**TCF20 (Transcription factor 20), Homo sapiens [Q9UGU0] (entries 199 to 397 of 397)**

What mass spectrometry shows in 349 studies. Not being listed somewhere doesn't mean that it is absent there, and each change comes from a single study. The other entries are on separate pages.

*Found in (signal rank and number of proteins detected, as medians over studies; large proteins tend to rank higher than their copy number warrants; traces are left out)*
* prostate cancer cells	rank 5100 of 9600 (1 study)
* TEX cells	rank 4200 of 6800 (1 study)
* SKOV3-IP1 cells	rank 4100 of 6300 (1 study)
* MCF10A cells	rank 4100 of 6300 (3 studies, 3600 to 5100)
* GP2d cells	rank 4100 of 6200 (1 study)
* PC-3 cells	rank 4500 of 7600 (3 studies, 3100 to 5000)
* breast	rank 4000 of 5900 (1 study)
* OVCAR-3 cells	rank 4900 of 8700 (2 studies, 4000 to 5700)
* VL-17A cells	rank 4100 of 6100 (1 study)
* PSN1 cells	rank 4900 of 8900 (1 study)
* ovarian tumor	rank 4500 of 7300 (1 study)
* Flp-In 293 cells	rank 4600 of 7700 (1 study)
* iPSC-derived cardiac cells	rank 4400 of 6800 (1 study)
* cultured cancer cells	rank 4800 of 8300 (1 study)
* enteroids	rank 4200 of 6300 (1 study)
* EOL-1 cells	rank 4100 of 5900 (1 study)
* AsPC-1 cells	rank 4400 of 6700 (1 study)
* MOLM-13 cells	rank 4700 of 7600 (2 studies, 3800 to 5600)
* DLD-1 cells	rank 5200 of 9300 (2 studies, 5100 to 5200)
* KG-1 cells	rank 4200 of 6000 (1 study)
* A2780 cells	rank 4800 of 7600 (2 studies, 4700 to 4800)
* LPS141 cells	rank 5000 of 8200 (1 study)
* A-498 cells	rank 4700 of 7400 (1 study)
* HMy2.C1R cells	rank 4800 of 7700 (1 study)
* SK-MEL-147 cells	rank 5000 of 8000 (1 study)
* MV4-11 cells	rank 4900 of 7700 (2 studies, 3800 to 5900)
* SW480 cells	rank 5100 of 8500 (3 studies, 2300 to 5400)
* NCI-H1975 cells	rank 5000 of 7900 (1 study)
* A549 cells	rank 4900 of 7500 (9 studies, middle half 3300 to 5400)
* Ewing sarcoma cells	rank 4800 of 7300 (1 study)
* colon goblet cells	rank 4700 of 6800 (1 study)
* LNCaP cells	rank 5100 of 7800 (2 studies, 4300 to 5800)
* colorectal tumor	rank 5800 of 10000 (1 study)
* BLM cells	rank 5100 of 7700 (1 study)
* OV81.2 cells	rank 5000 of 7200 (1 study)
* mobilized peripheral blood CD34+ cells	rank 5400 of 8300 (1 study)
* PANC-1 cells	rank 5700 of 8400 (3 studies, 3600 to 5800)
* NCI-H2030 cells	rank 5500 of 7900 (1 study)
* prefrontal cortex	rank 5800 of 8500 (1 study)
* NCI-H660 cells	rank 6200 of 9500 (1 study)

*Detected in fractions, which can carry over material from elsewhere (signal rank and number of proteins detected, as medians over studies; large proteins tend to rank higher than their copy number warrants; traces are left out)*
* RPE1 cells, chromatin	rank 570 of 4600 (1 study)
* HEK293 cells, chromatin	rank 580 of 4500 (1 study)
* Huh7 cells, nucleus	rank 660 of 4200 (1 study)
* U2OS cells, chromatin	rank 780 of 3600 (2 studies, 680 to 880)
* fibroblasts, nucleus (Homo sapiens with Murine respirovirus)	rank 1100 of 6600 (1 study)
* fibroblasts, nucleus	rank 1200 of 6600 (1 study)
* HEK293F cells, nucleus	rank 1400 of 5100 (1 study)

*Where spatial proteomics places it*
* nucleus	NCI-H1568 cells, NCI-H1975 cells, U2OS cells, HEK293 cells
* chromatin	U2OS cells, A549 cells
* nucleus, including speckles	HCC827 cells, NCI-H322 cells

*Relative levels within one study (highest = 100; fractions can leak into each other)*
* bone cancer cell lines 100, urinary tract cancer cells 85, upper aerodigestive tract cancer cell lines 83, esophagus cancer cell lines 76, down to thyroid cancer cells 32
* HCC1569 cells 100, HCC70 cells 77, HCC1187 cells 59, BT-549 cells 56, down to MCF7 cells 45
* HCC1143 cells 100, HCC38 cells 74, SUM149PT cells 70, BT-20 cells 63, down to T47D cells 46
* embryoid bodies 100, induced pluripotent stem cells 84, foreskin fibroblasts 50
* induced pluripotent stem cells 100, iPSC-derived endothelial cells 15, HUVEC 13
* U2OS cells 100, HCT116 cells 75, HEK293T cells 63, RPE1 cells 49
* SK-MEL-2 cells 100, A431 cells 74, LPS141 cells 50, NCI-H1975 cells 47, down to NCI-H2030 cells 31
* HPAC cells 100, SW1990 cells 37, PANC-1 cells 25, AsPC-1 cells 18, down to Panc 10.05 cells 12
* fractions of neural stem cells: nucleus 100, cytosol 24, whole 23

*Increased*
* human Flp-In T-REx HEK293 cells inducibly expressing V5-FLAG-tagged GCase or empty vector | E326K GCase overexpression vs empty vector | 1.4x (n=2)
* human HEK293T cells | cPDS vs untreated | 2.4x (n=5)
* human HT-29 colorectal adenocarcinoma cells | 50 µM mitragynine (24 h) vs DMSO vehicle | 1.6x (n=5)
* human induced pluripotent stem cells 201B7 vs human dermal fibroblasts HDF1388 in culture | iPSC 201B7 vs parental dermal fibroblasts | 2.9x (n=3)
* human Ff-I01 iPSCs differentiated into hepatocyte-like cells in 2D culture | day 4 of differentiation vs day 0 iPSCs | 1.4x (n=2)
* human Ff-I01 iPSCs differentiated into hepatocyte-like cells in 2D culture | day 7 of differentiation vs day 0 iPSCs | 1.6x (n=3)
* early-stage non-small cell lung cancer tumours | squamous cell carcinoma vs adenocarcinoma | 1.3x (n=32)
* human LX2 hepatic stellate cells | A-83-01 vs no inhibitor, both with TGFb | 1.7x (n=3)
* human SW620 colorectal cancer cells | oxaliplatin vs untreated, both with OGT knockdown | 8.6x (n=3)
* human THP-1 cells | Semliki Forest virus infection vs mock | 1.9x (n=4)

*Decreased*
* human A375 melanoma cells | CR-1-31-B (10 nM, 36 h) vs DMSO | 2x (n=4)
* human ASC/TERT1 adipose-derived mesenchymal stem cells carrying an empty vector | osteogenic induction for 14 days vs growth medium (day 0), mock control cells | 1.6x (n=3)
* 10-week cortical organoids differentiated from human induced pluripotent stem cells vs human induced pluripotent stem cells (UCLiOO017-A-1 line) | cortical organoids (IDMA medium) vs undifferentiated iPSCs | 2.3x (n=3)
* human HT-1080 cells | PSTK knockout vs wild type, both treated with BSO | 2.3x (n=5)
* human HT-1080 cells | BSO vs untreated, in PSTK knockout cells | 1.8x (n=5)
* induced hepatocytes differentiated from human iPSCs in culture vs human induced pluripotent stem cells | induced hepatocytes vs iPSCs, both control | 2x (n=5)
* H9 human embryonic stem cells differentiating into induced neurons by NGN2 induction | day 2 vs day 0 of neuronal differentiation | 1.4x (n=2)
* H9 human embryonic stem cells differentiating into induced neurons by NGN2 induction | day 4 vs day 0 of neuronal differentiation | 1.6x (n=2)
* H9 human embryonic stem cells differentiating into induced neurons by NGN2 induction | day 6 vs day 0 of neuronal differentiation | 1.8x (n=2)
* H9 human embryonic stem cells differentiating into induced neurons by NGN2 induction | day 10 vs day 0 of neuronal differentiation | 1.5x (n=2)
* H9 human embryonic stem cells differentiating into induced neurons by NGN2 induction | day 12 vs day 0 of neuronal differentiation | 1.5x (n=2)
* human iPSC-derived cells carrying doxycycline-inducible NGN2, cultured feeder-free | day 7 of neuronal induction vs undifferentiated iPSCs | 1.6x (n=3)
* human iPSC-derived cells carrying doxycycline-inducible NGN2, cultured feeder-free | day 14 of neuronal induction vs undifferentiated iPSCs | 2.1x (n=3)
* human iPSC-derived endothelial cells vs human induced pluripotent stem cells | iPSC-derived endothelial cells (day 21) vs undifferentiated iPSCs | 6.3x (n=3)
* human induced pluripotent stem cells differentiated into keratinocytes in culture | day 17 of differentiation vs day 0 | 1.6x (n=5)
* human KOLF2.1J iPSCs differentiated into neurons in culture | day 10 of neuronal differentiation vs undifferentiated iPSCs | 1.7x (n=5)
* human KOLF2.1J iPSCs differentiated into neurons in culture | day 14 of neuronal differentiation vs undifferentiated iPSCs | 1.6x (n=5)
* human KOLF2.1J iPSCs differentiated into neurons in culture | day 28 of neuronal differentiation vs undifferentiated iPSCs | 1.8x (n=5)
* human NGN3-inducible iPSC-derived neurons (NGN3m line) differentiated in culture | day 1 vs day 0 of doxycycline-induced NGN3 differentiation | 1.5x (n=3)
* human Ff-I01 iPSCs differentiated into hepatocyte-like cells in 2D culture | day 21 of differentiation vs day 0 iPSCs | 1.5x (n=3)
* human jejunal enteroids derived from adult stem cells | apical-out suspension culture vs Matrigel culture, both in differentiation medium for 6 days | 4.8x (n=4)
* human K029A melanoma cells | chronic BRAF-inhibitor resistant vs parental, both DMSO-treated | 1.4x (n=3)
* immortalized human KM155C25 skeletal muscle satellite cells | differentiation day 3 (72 h) vs proliferating myoblasts (day -1) | 1.3x (n=3)
* immortalized human KM155C25 skeletal muscle satellite cells | differentiation day 4 (96 h) vs proliferating myoblasts (day -1) | 1.4x (n=3)
* human MDA-MB-231 breast cancer cells | palbociclib (7 days) vs DMSO, in serum-containing medium | 1.5x (n=2)
* human MDA-MB-231 breast cancer cells | palbociclib (7 days) vs DMSO, serum-free medium for the last 24 h | 1.5x (n=3)
* human MDA-MB-231 triple-negative breast cancer cells | radioresistant vs parental (radiosensitive) | 6.3x (n=3)
* human RC-K8 lymphoma cell clones | ZNF217 knockout vs wild type | 1.5x (n=4)
* human RPE1 cells arrested in G1 with palbociclib | palbociclib alone (enlarged) vs palbociclib plus Torin1 for 6 days | 1.5x (n=3)
* human SH-SY5Y neuroblastoma cells | differentiated vs undifferentiated, wild type | quantified only in Undiff WT (n=3)
* human WERI-RB1 retinoblastoma cells | etoposide-resistant WERI-ETOR vs parental WERI-RB1 | 1.7x (n=5)

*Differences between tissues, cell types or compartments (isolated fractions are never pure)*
* Homo sapiens CD4+ T cells | nucleus vs cytosol, resting cells | 8.2x higher (n=3)
* Homo sapiens cultured cells | nucleus vs cytoplasm in mock-infected cells | 100x higher (n=4)
* Homo sapiens | fibroblasts vs iPSCs | 1.7x lower (n=3)
* Homo sapiens | foreskin fibroblasts vs HS980 embryonic stem cells | 1.3x lower (n=3)
* Homo sapiens foreskin fibroblasts | nuclear vs cytoplasmic fraction, mock-infected | quantified only in Nucleus mock (n=3)
* Homo sapiens HEK293F cells | nuclear fraction vs cytoplasmic fraction | quantified only in nucleus input (n=4)
* Homo sapiens | HUVECs vs iPSCs | 7.7x lower (n=3)
* human neural stem cells | nucleus vs whole cell input | 4.3x higher (n=4)
* human neural stem cells | nucleus vs cytosol | 4.2x higher (n=4)
* Homo sapiens | hSYN1::dTomato+ neurons vs SOX2::EGFP+ progenitors at day 40 | 1.5x higher (n=3)
* Homo sapiens | hSYN1::dTomato+ neurons vs SOX2::EGFP+ progenitors at day 60 | 1.9x higher (n=3)
* Homo sapiens | hSYN1::dTomato+ neurons vs SOX2::EGFP+ progenitors at day 90 | 1.6x higher (n=3)
* Homo sapiens | hSYN1::dTomato+ neurons vs SOX2::EGFP+ progenitors at day 120 | 1.4x higher (n=3)

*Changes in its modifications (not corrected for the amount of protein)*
* K1267 acetylation (Q9UGU0): human HAP1 cells | MS-275 (3 µM, 6 h) vs untreated | 1.6x higher (n=3)
* K1267 acetylation (Q9UGU0): human HAP1 cells | MS-275 (3 µM, 24 h) vs untreated | 3.8x higher (n=3)
* K1267 acetylation (Q9UGU0): human HAP1 cells | HDAC2 knockout with catalytically inactive HDAC2 vs wild type | 1.8x higher (n=3)
* K1281 acetylation (Q9UGU0): human HAP1 cells | MS-275 (3 µM, 6 h) vs untreated | 1.9x higher (n=3)
* K1281 acetylation (Q9UGU0): human HAP1 cells | MS-275 (3 µM, 24 h) vs untreated | 3.8x higher (n=3)
* K1281 acetylation (Q9UGU0): human HAP1 cells | HDAC2 knockout with catalytically inactive HDAC2 vs wild type | 2.5x higher (n=3)
* K1281 acetylation (Q9UGU0): human HAP1 cells | HDAC3 knockout with catalytically inactive HDAC3 vs wild type | 1.5x higher (n=3)
* K1428 acetylation (Q9UGU0): human HAP1 cells | HDAC3 knockout with catalytically inactive HDAC3 vs wild type | 1.4x higher (n=3)
* K1444 acetylation (Q9UGU0): human HAP1 cells | HDAC3 knockout with catalytically inactive HDAC3 vs wild type | 1.6x higher (n=3)
* K549 acetylation (Q9UGU0): human HAP1 cells | HDAC2 knockout with catalytically inactive HDAC2 vs wild type | 1.8x higher (n=3)
* K555 acetylation (Q9UGU0): human HAP1 cells | HDAC3 knockout with catalytically inactive HDAC3 vs wild type | 1.4x higher (n=3)
* K619 acetylation (Q9UGU0): human HAP1 cells | HDAC3 knockout with catalytically inactive HDAC3 vs wild type | 1.4x higher (n=3)
* K664 acetylation (Q9UGU0): human HAP1 cells | MS-275 (3 µM, 24 h) vs untreated | 1.6x higher (n=3)
* S1005 phosphorylation (Q9UGU0): differentiated human SGBS adipocytes at day 12 | 2 µM rosiglitazone vs solvent control | quantified only in rosiglitazone (n=4)
* S1005 phosphorylation (Q9UGU0): differentiated human SGBS adipocytes at day 12 vs human SGBS preadipocytes | differentiated adipocytes (solvent) vs preadipocytes | quantified only in preadipocytes (n=4)
* S1007 phosphorylation (Q9UGU0): human D425 medulloblastoma cells | bFGF (50 ng/ml, 5 min) vs PBS, both with Prostetin pretreatment | 1.5x higher (n=3)
* S1007 phosphorylation (Q9UGU0): human DLD-1 cells | 10% serum (10 min) vs untreated | 24x higher (n=4)
* S1007 phosphorylation (Q9UGU0): human HaCaT cells | 10% serum (10 min) vs untreated | 12x higher (n=4)
* S1053 phosphorylation (Q9UGU0): human HaCaT cells | 10% serum (10 min) vs untreated | 25x higher (n=4)
* S1259 phosphorylation (Q9UGU0): human 5637 bladder cancer cells | hypoxia and glucose deprivation vs normoxia and glucose-replete | 2.7x higher (n=3)
* S1259 phosphorylation (Q9UGU0): human BL-2 Burkitt lymphoma cells | 30 min anti-IgM stimulation vs unstimulated, both with DMSO solvent | 1.6x higher (n=2)
* S1259 phosphorylation (Q9UGU0): human cardiac myocytes (HCM) in culture | 10% serum (10 min) vs untreated | 25x higher (n=4)
* S1259 phosphorylation (Q9UGU0): human DLD-1 cells | 10% serum (10 min) vs untreated | 4.8x higher (n=4)
* S1259 phosphorylation (Q9UGU0): human HaCaT cells | 10% serum (10 min) vs untreated | 14x higher (n=4)
* S1259 phosphorylation (Q9UGU0): human HepG2 cells | 10% serum (10 min) vs untreated | 3.9x higher (n=4)
* S1259 phosphorylation (Q9UGU0): human MIA PaCa-2 cells | 10% serum (10 min) vs untreated | 2.6x higher (n=4)
* S1259 phosphorylation (Q9UGU0): human ML-1 cells | 10% serum (10 min) vs untreated | 11x higher (n=4)
* S1259 phosphorylation (Q9UGU0): human pluripotent stem cells differentiating into cerebral organoids | 4 days vs 0 min of differentiation | 1.4x higher (n=4)
* S1259 phosphorylation (Q9UGU0): human pluripotent stem cells differentiating into cerebral organoids | 8 days vs 0 min of differentiation | 2.1x higher (n=4)
* S1262 phosphorylation (Q9UGU0): human cardiac myocytes (HCM) in culture | 10% serum (10 min) vs untreated | 3.4x lower (n=4)
* S1262 phosphorylation (Q9UGU0): human OVCAR-8 ovarian cancer cells | brigatinib (2.5 µM, 24 h) vs untreated | 1.6x higher (n=3)
* S1262 phosphorylation (Q9UGU0): human PANC-1 pancreatic carcinoma cells | vvDD-IL2 vaccinia virus infection vs mock | 1.4x higher (n=4)
* S1262 phosphorylation (Q9UGU0): human RPE1 epithelial cells | DYRK1B-SFB overexpression (doxycycline, 36 h) vs DYRK1B control line | 2x higher (n=2)
* S1322 phosphorylation (Q9UGU0): human BL-2 Burkitt lymphoma cells | 30 min anti-IgM stimulation vs unstimulated, both with DMSO solvent | 1.6x higher (n=2)
* S1322 phosphorylation (Q9UGU0): human Jurkat T cells | activation for 15 min vs unstimulated | 1.9x higher (n=3)
* S1322 phosphorylation (Q9UGU0): human Jurkat T cells | activation for 6 h vs unstimulated | 1.7x higher (n=3)
* S1322 phosphorylation (Q9UGU0): human MIA PaCa-2 pancreatic cancer cells | MRTX1257 (24 h) vs DMSO | 1.3x lower (n=4)
* S1322 phosphorylation (Q9UGU0): human retinal pigment epithelial cells | okadaic acid vs untreated | 1.4x lower (n=3)
* S1322 phosphorylation (Q9UGU0): human RPE-1 retinal pigment epithelial cells | DYRK1A(WT)-SFB overexpression vs parental | 1.6x lower (n=4)
* S1322 phosphorylation (Q9UGU0): human RPE-1 retinal pigment epithelial cells | kinase-dead DYRK1A(K188R)-SFB vs wild-type DYRK1A-SFB overexpression | 1.4x higher (n=4)
* S1322 phosphorylation (Q9UGU0): human skin-derived mast cells cultured from skin | SCF (8 min) vs untreated | 2.2x higher (n=3)
* S1322 phosphorylation (Q9UGU0): human skin-derived mast cells cultured from skin | SCF (30 min) vs untreated | 2.2x higher (n=3)
* S1322 phosphorylation (Q9UGU0): human skin-derived mast cells cultured from foreskin tissue | SCF (8 min) vs untreated | 2.2x higher (n=3)
* S1322 phosphorylation (Q9UGU0): human skin-derived mast cells cultured from foreskin tissue | SCF (30 min) vs untreated | 2.2x higher (n=3)
* S1335 phosphorylation (Q9UGU0): human NCI-H358 lung cancer cells | MRTX1257 (24 h) vs DMSO | 2.3x lower (n=4)
* S1335 phosphorylation (Q9UGU0): human MIA PaCa-2 pancreatic cancer cells | MRTX1257 (24 h) vs DMSO | 2.7x lower (n=4)
* S1335 phosphorylation (Q9UGU0): human PANC-1 pancreatic carcinoma cells | vvDD-IL2 vaccinia virus infection vs mock | 1.5x lower (n=4)
* S1335 phosphorylation (Q9UGU0): human pancreatic ductal adenocarcinoma cells | copanlisib plus subasumstat (24 h) vs vehicle control (24 h) | 2.2x lower (n=3)
* S1335 phosphorylation (Q9UGU0): human RPE1 epithelial cells | DYRK1B-SFB overexpression (doxycycline, 36 h) vs DYRK1B control line | 1.5x lower (n=2)
* S1335 phosphorylation (Q9UGU0): human SW-480 colorectal adenocarcinoma cells | LB-100 (4 µM, 12 h) vs untreated | 1.6x lower (n=4)
* S1367 phosphorylation (Q9UGU0): human PANC-1 pancreatic carcinoma cells | vvDD-IL2 vaccinia virus infection vs mock | 1.6x lower (n=4)
* S1372 phosphorylation (Q9UGU0): human DLD-1 cells | 10% serum (10 min) vs untreated | 4.5x higher (n=4)
* S1372 phosphorylation (Q9UGU0): human PANC-1 pancreatic carcinoma cells | vvDD-IL2 vaccinia virus infection vs mock | 2.1x higher (n=4)
* S1418 phosphorylation (Q9UGU0): human BL-2 Burkitt lymphoma cells | 30 min anti-IgM stimulation vs unstimulated, both with DMSO solvent | 1.5x higher (n=2)
* S1522 phosphorylation (Q9UGU0): human Jurkat T cells | activation for 6 h vs unstimulated | 2.5x higher (n=3)
* S1522 phosphorylation (Q9UGU0): human Jurkat T cells | activation for 18 h vs unstimulated | 1.9x higher (n=3)
* S1522 phosphorylation (Q9UGU0): human OVCAR5 ovarian cancer cells | cisplatin for 24 h vs untreated, V5 control cells | 2x lower (n=4)
* S1522 phosphorylation (Q9UGU0): human OVCAR5 ovarian cancer cells | cisplatin for 24 h vs untreated, V5-CT45 cells | 2.6x lower (n=4)
* S1522 phosphorylation (Q9UGU0): human RPE1 epithelial cells | DYRK1B-SFB overexpression (doxycycline, 36 h) vs DYRK1B control line | 2.4x lower (n=2)
* S1522 phosphorylation (Q9UGU0): human SW-480 colorectal adenocarcinoma cells | LB-100 (4 µM, 12 h) vs untreated | 2.1x lower (n=4)
* S1792 phosphorylation (Q9UGU0): human NCI-H358 lung cancer cells | MRTX1257 (24 h) vs DMSO | 1.7x lower (n=4)
* S1792 phosphorylation (Q9UGU0): human RC-K8 lymphoma cell clones | ZNF217 knockout vs wild type | 2.1x lower (n=4)
* S1792 phosphorylation (Q9UGU0): human pluripotent stem cells differentiating into cerebral organoids | 4 days vs 0 min of differentiation | 4.6x lower (n=4)
* S1792 phosphorylation (Q9UGU0): human pluripotent stem cells differentiating into cerebral organoids | 8 days vs 0 min of differentiation | 3.2x lower (n=4)
* S249 phosphorylation (Q9UGU0): human U2OS osteosarcoma cells | ionizing irradiation vs untreated, RNA-Bee lysis | 1.7x lower (n=3)
* S31 phosphorylation (Q9UGU0): human MIA PaCa-2 pancreatic cancer cells | MRTX1257 (24 h) vs DMSO | 1.3x lower (n=4)
* S419 phosphorylation (Q9UGU0): human BT-474 cells | 10% serum (10 min) vs untreated | 190x higher (n=4)
* S427 phosphorylation (Q9UGU0): human skin-derived mast cells cultured from skin | SCF (8 min) vs untreated | quantified only in SCF 8 min (n=3)
* S538 phosphorylation (Q9UGU0): human PANC-1 pancreatic carcinoma cells | vvDD-IL2 vaccinia virus infection vs mock | 1.4x lower (n=4)
* S538 phosphorylation (Q9UGU0): human pluripotent stem cells differentiating into cerebral organoids | 8 days vs 0 min of differentiation | 1.4x lower (n=4)
* S559 phosphorylation (Q9UGU0): human HepG2 cells | 10% serum (10 min) vs untreated | 18x lower (n=4)
* S559 phosphorylation (Q9UGU0): differentiated human SGBS adipocytes at day 12 | 2 µM rosiglitazone vs solvent control | 2.4x higher (n=4)
* S574 phosphorylation (Q9UGU0): human RPE1 epithelial cells | DYRK1B-SFB overexpression (doxycycline, 36 h) vs DYRK1B control line | 1.3x lower (n=2)
* S583 phosphorylation (Q9UGU0): human MIA PaCa-2 pancreatic cancer cells | MRTX1257 (24 h) vs DMSO | 1.5x lower (n=4)
* S640 phosphorylation (Q9UGU0): human OVCAR5 ovarian cancer cells | cisplatin for 24 h vs untreated, V5-CT45 cells | 6.3x higher (n=4)
* S640 phosphorylation (Q9UGU0): human pancreatic ductal adenocarcinoma cells | copanlisib plus subasumstat (24 h) vs vehicle control (24 h) | 1.5x higher (n=3)
* S871 phosphorylation (Q9UGU0): human cardiac myocytes (HCM) in culture | 10% serum (10 min) vs untreated | 4x lower (n=4)
* S871 phosphorylation (Q9UGU0): human pancreatic ductal adenocarcinoma cells | copanlisib plus subasumstat (24 h) vs vehicle control (24 h) | 1.6x lower (n=3)
* T1334 phosphorylation (Q9UGU0): human BT-474 cells | 10% serum (10 min) vs untreated | 95x lower (n=4)
* T1334 phosphorylation (Q9UGU0): human MIA PaCa-2 pancreatic cancer cells | MRTX1257 (24 h) vs DMSO | 1.6x lower (n=4)
* T1671 phosphorylation (Q9UGU0): human OVCAR5 ovarian cancer cells | cisplatin for 24 h vs untreated, V5 control cells | quantified only in V5 untreated (n=4)
* T1671 phosphorylation (Q9UGU0): human RPE-1 retinal pigment epithelial cells | DYRK1A(WT)-SFB overexpression vs parental | 1.3x higher (n=4)
* T1671 phosphorylation (Q9UGU0): human RPE-1 retinal pigment epithelial cells | kinase-dead DYRK1A(K188R)-SFB vs wild-type DYRK1A-SFB overexpression | 1.6x lower (n=4)
* T1671 phosphorylation (Q9UGU0): human SW-480 colorectal adenocarcinoma cells | LB-100 (4 µM, 12 h) vs untreated | 1.6x lower (n=4)
* T480 phosphorylation (Q9UGU0): human HaCaT cells | 10% serum (10 min) vs untreated | 4.5x lower (n=4)
* Y548 phosphorylation (Q9UGU0): human ML-1 cells | 10% serum (10 min) vs untreated | 3.5x lower (n=4)